== Mus musculus Gemin6, Gem-associated protein 6 ==

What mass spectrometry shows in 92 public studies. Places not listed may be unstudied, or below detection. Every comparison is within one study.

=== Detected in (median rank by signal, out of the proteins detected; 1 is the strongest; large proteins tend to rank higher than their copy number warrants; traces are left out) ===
* E0771 cells  rank 1600 of 6000 (1 study)
* spinal cord stem cell cultures  rank 1800 of 7700 (1 study)
* activated T cells  rank 1500 of 2300 (1 study)
* pancreatic cancer organoids  rank 2300 of 5100 (1 study)
* C2C12 myotubes  rank 2000 of 3600 (1 study)
* Hepa 1-6 cells  rank 2900 of 6100 (2 studies, 2800 to 2900)
* BV-2 cells  rank 3200 of 7100 (2 studies, 2500 to 4000)
* mIMCD3 cells  rank 3000 of 5500 (1 study)
* MEF cells  rank 2900 of 5100 (1 study)
* retinal progenitor cells  rank 2900 of 4700 (1 study)
* small cell lung cancer cells  rank 3200 of 5700 (1 study)
* pancreatic epithelial cells  rank 3100 of 5400 (1 study)
* CD8+ T cells  rank 3600 of 6900 (6 studies, 2800 to 4900)
* hematopoietic progenitor cells  rank 3500 of 6600 (1 study)
* embryonic stem cells  rank 3200 of 5200 (19 studies, middle half 2400 to 3500)
* Th2 cells  rank 3700 of 7100 (1 study)
* somites  rank 3800 of 7500 (1 study)
* Pfa1 cells  rank 2800 of 4100 (1 study)
* anterior presomitic mesoderm  rank 3900 of 7500 (1 study)
* Hoxb8 progenitor cells  rank 3100 of 4800 (1 study)
* posterior presomitic mesoderm  rank 4000 of 7400 (1 study)
* forebrain excitatory neurons  rank 3200 of 4700 (1 study)
* Ba/F3 cells  rank 3200 of 4900 (1 study)
* blood progenitor cells  rank 4200 of 8300 (1 study)
* embryo  rank 3600 of 5700 (1 study)
* gastruloids  rank 3500 of 5500 (1 study)
* immortalized bone marrow-derived macrophages  rank 3500 of 5400 (2 studies, 2800 to 4200)
* iKras PDAC cells  rank 3500 of 5100 (1 study)
* spleen  rank 4500 of 8300 (2 studies, 4400 to 4600)
* CD4+ T cells  rank 4300 of 7400 (3 studies, 2600 to 4700)
* pluripotent stem cells  rank 4200 of 7000 (1 study)
* hepatoma cells  rank 4700 of 8600 (1 study)
* embryonic fibroblasts  rank 4300 of 6900 (7 studies, 1600 to 5200)
* ML-1 cells  rank 4300 of 7100 (1 study)
* mini-oocytes  rank 4000 of 6000 (1 study)
* primary myoblasts  rank 4000 of 6000 (1 study)
* T cells  rank 4600 of 7400 (1 study)
* cortical neurons  rank 4500 of 6900 (1 study)
* embryo head  rank 4600 of 7400 (1 study)
* IMG microglial cells  rank 4800 of 7700 (2 studies, 4700 to 4800)
* ovary  rank 4900 of 7900 (1 study)
* round spermatids  rank 4600 of 7000 (1 study)
* pancreatic cancer cells  rank 4800 of 7100 (1 study)
* kidney  rank 4700 of 6800 (1 study)
* NIH-3T3 cells  rank 4700 of 6800 (1 study)
* activated B cells  rank 5100 of 7800 (2 studies, 4500 to 5700)

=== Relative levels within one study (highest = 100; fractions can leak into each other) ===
* BV-2 cells 100, microglia 11
* fractions of neural stem cells: cytosol 100, whole 62, nucleus 20

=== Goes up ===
* activated vs naive, in primary B cells from mouse lymph nodes: 7-fold (n=3)
* LPS and IL-4 (24 h) vs naive, in CD19+ B cells sorted from lymph nodes of adult C57BL/6 mice: 3.3-fold (n=3)
* anti-CD40 (40 h) vs naive, in B cells purified from lymph nodes of adult C57BL/6 mice: 2.8-fold (n=3)
* anti-CD40 + IL-4 (40 h) vs naive, in B cells purified from lymph nodes of adult C57BL/6 mice: 6.7-fold (n=3)
* anti-IgM (40 h) vs naive, in B cells purified from lymph nodes of adult C57BL/6 mice: 7.7-fold (n=3)
* anti-IgM + anti-CD40 (40 h) vs naive, in B cells purified from lymph nodes of adult C57BL/6 mice: 9.1-fold (n=3); this study has 2 more such comparisons
* CD3/CD28 stimulation for 48 h vs not stimulated, Foxk1 knockout, in CD8+ T cells from wild-type mice: 2.5-fold (n=4)
* wild-type C. rodentium-attached cells (6 dpi) vs uninfected, in EpCAM+ colonic epithelial cells sorted from distal colon of C57BL/6 mice: 1.5-fold (n=3)
* day 3 vs day 0 of reprogramming, wild-type, in mouse embryonic fibroblasts and early iPSC colonies during reprogramming with Yamanaka factors: 2.8-fold (n=3)
* day 3 vs day 0 of reprogramming, CYLD-deficient, in mouse embryonic fibroblasts and early iPSC colonies during reprogramming with Yamanaka factors: 1.6-fold (n=3)
* epiblast-like stem cells (72 h) vs 2iL ground state, in mouse E14Tg2a embryonic stem cells: 1.7-fold (n=3)
* 2iL to serum/LIF for 7 days vs 2iL, in mouse E14Tg2a embryonic stem cells: 1.9-fold (n=3)
* epiblast-like cells (48 h differentiation) vs naive embryonic stem cells, both wild type, in epiblast-like cells differentiated for 48 h from mouse J1 embryonic stem cells vs naive mouse J1 embryonic stem cells cultured in 2i/LIF: 1.6-fold (n=3)
* Mycobacterium tuberculosis infection (MOI 5, 24 h) vs uninfected, in J774.2 mouse macrophage cells: 2.1-fold (n=3)
* early pachytene vs zygotene spermatocytes, in sorted male germ cells from mouse testis: 1.6-fold (n=3)

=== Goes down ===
* Myc knockout vs control, in splenic follicular B cells from mice, sorted and activated in culture with anti-IgM and IL-4 for 24 h: 1.7-fold (n=3)
* quizartinib (24 h) vs untreated, in mouse Ba/F3 cells expressing FLT3-ITD with the insertion in the juxtamembrane domain: quantified only in JMD untreated (n=4)
* Compound 27 Elovl1 inhibitor (7 days) vs vehicle, in membrane fraction of bone marrow cells from INR leukemic mice co-cultured with bone marrow endothelial cells: 1.6-fold (n=3)
* CYLD-deficient vs wild-type, day 3 of reprogramming, in mouse embryonic fibroblasts and early iPSC colonies during reprogramming with Yamanaka factors: 1.8-fold (n=3)
* CYLD-deficient vs wild-type, day 4 of reprogramming, in mouse embryonic fibroblasts and early iPSC colonies during reprogramming with Yamanaka factors: 1.5-fold (n=3)
* dTAG-V1 (24 h) vs DMSO, in ZFP143-FKBP knock-in E14 mouse embryonic stem cells: 1.6-fold (n=4)
* 120 h vs 0 h, in mouse embryonic stem cell-derived gastruloids: 1.5-fold (n=3)
* Pam3CSK4 priming then transfected Kdo2-lipid A vs untreated, in immortalized bone-marrow-derived macrophages from mice: 1.7-fold (n=3)
* 4 weeks vs 1 week of age, in kidney of C57BL/6J mice: 2.8-fold (n=10)
* IgE, IL-4 and IL-33 vs untreated, in cultured primary mouse mast cells: 1.6-fold (n=4)
* osmotic stress (sucrose 450 mosm/L, 24 h) vs control medium, both mock transfected, in mouse embryonic fibroblast (MEF) cells: 1.9-fold (n=5)
* osmotic stress (sucrose 450 mosm/L, 24 h) vs control medium, both Bpgm knockdown, in mouse embryonic fibroblast (MEF) cells: 1.7-fold (n=5)
* postnatal day 5 vs day 2, in oocytes isolated from mouse ovaries: 1.7-fold (n=6)
* 24 h 2D culture of primary hepatocytes vs whole liver, in primary hepatocytes isolated from liver of adult male C57BL/6NTac mice and 2D-cultured vs liver of adult male C57BL/6NTac mice: 2-fold (n=8)
* Pkp2 conditional knockout vs control, in right ventricle of mice: 2.7-fold (n=5)
* early diplotene vs late pachytene spermatocytes, in sorted male germ cells from mouse testis: 1.9-fold (n=3)
* 4 weeks vs 1 week of age, in spleen of C57BL/6J mice: 1.9-fold (n=10)

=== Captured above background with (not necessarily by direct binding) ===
* 5' cap ssRNA vs 5' hydroxyl ssRNA, in nucleic acid affinity pull-downs from lysates of mouse RAW 264.7 macrophages: quantified only in ssRNA-CAP (n=4)
* 5' cap0 ssRNA vs 5' hydroxyl ssRNA, in nucleic acid affinity pull-downs from lysates of mouse RAW 264.7 macrophages: quantified only in ssRNA-CAP0 (n=4)
* 5' cap1 ssRNA vs 5' hydroxyl ssRNA, in nucleic acid affinity pull-downs from lysates of mouse RAW 264.7 macrophages: quantified only in ssRNA-CAP1 (n=4)
* 5' cap0 dsRNA vs 5' hydroxyl dsRNA, in nucleic acid affinity pull-downs from lysates of mouse RAW 264.7 macrophages: quantified only in dsRNA-CAP0 (n=4)

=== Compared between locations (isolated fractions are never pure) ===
* nucleus vs whole cell input, in mouse neural stem cells: 3.1-fold lower (n=4)
* nucleus vs cytosol, in mouse neural stem cells: 5.2-fold lower (n=4)